# DNA repair protein complementing XP-A cells homolog (Xpa), Mus musculus

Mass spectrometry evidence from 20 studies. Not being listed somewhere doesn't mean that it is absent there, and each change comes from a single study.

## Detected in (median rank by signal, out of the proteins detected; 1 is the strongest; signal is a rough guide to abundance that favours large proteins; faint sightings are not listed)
- glomerulus  rank 2500 of 6300 (1 study)
- neural progenitor cells  rank 3700 of 6300 (1 study)
- CD8+ T cells  rank 3900 of 6700 (1 study)
- hepatoma cells  rank 4700 of 8600 (1 study)
- cultured microglia  rank 4300 of 7000 (1 study)
- microglia  rank 4400 of 6700 (2 studies, 4200 to 4500)
- mast cells  rank 4400 of 6600 (1 study)
- retina  rank 5000 of 7700 (1 study)
- CD4+ T cells  rank 5000 of 7400 (2 studies, 4800 to 5200)
- liver  rank 5000 of 7400 (2 studies)
- blood progenitor cells  rank 5500 of 8300 (1 study)

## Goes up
- Ndufs4 knockout vs non-targeting control [allograft tumors of mouse melanoma cells grown in C57BL/6 mice]: 1.3-fold (n=4)

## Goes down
- TLR9 ligand added vs none, in Rock1 knockout B cells stimulated with anti-IgM and anti-CD40 [splenic CD23+ B cells from mice, purified and stimulated in vitro]: 1.4-fold (n=4)
- anti-CD40 + IL-4 (40 h) vs naive [B cells purified from lymph nodes of adult C57BL/6 mice]: 2.3-fold (n=3)
- anti-IgM + anti-CD40 + IL-4 (40 h) vs naive [B cells purified from lymph nodes of adult C57BL/6 mice]: 3-fold (n=3)
- anti-IgM + IL-4 (40 h) vs naive [B cells purified from lymph nodes of adult C57BL/6 mice]: 3-fold (n=3)
- CD3/CD28 activation for 24 h vs non-stimulated, empty vector [primary CD4+ T cells from mice transduced with an empty vector]: 1.5-fold (n=4)
- CD3/CD28 activation for 48 h vs non-stimulated, empty vector [primary CD4+ T cells from mice transduced with an empty vector]: 1.7-fold (n=4)
- CD3/CD28 stimulation for 48 h vs not stimulated, Foxk1 knockout [CD8+ T cells from wild-type mice]: 1.7-fold (n=4)
- NMDA-induced chemical LTD vs untreated [primary cortical neurons cultured from E16.5 C57BL/6 mouse embryos]: 1.4-fold (n=4)
- IL-4 and IL-33 vs untreated [cultured primary mouse mast cells]: 1.5-fold (n=4)
- IgE, IL-4 and IL-33 vs untreated [cultured primary mouse mast cells]: 1.9-fold (n=4)

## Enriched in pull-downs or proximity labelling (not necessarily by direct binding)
- HA-IKZF1 wild-type pull-down vs control cells pull-down [anti-HA pull-downs from mouse B3 pre-B cells]: quantified only in IKZF1 wild type (n=3)
- double-stranded ISD vs single-stranded ISD DNA [nucleic acid affinity pull-downs from lysates of mouse RAW 264.7 macrophages]: 11-fold (n=4)